== Mycolicibacterium smegmatis Succinate--CoA ligase [ADP-forming] subunit beta (sucC) [A0R3M4] ==

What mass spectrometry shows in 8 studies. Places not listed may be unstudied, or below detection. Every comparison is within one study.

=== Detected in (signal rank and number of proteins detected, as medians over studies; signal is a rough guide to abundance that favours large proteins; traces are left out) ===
cultured cells  no. 49 of 2800 (7 studies, 19 to 180)

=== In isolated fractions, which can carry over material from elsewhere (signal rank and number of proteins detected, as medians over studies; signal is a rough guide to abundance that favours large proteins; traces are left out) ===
cultured cells, soluble fraction  no. 25 of 1600 (1 study)
cultured cells, ribosomes  no. 150 of 3100 (1 study)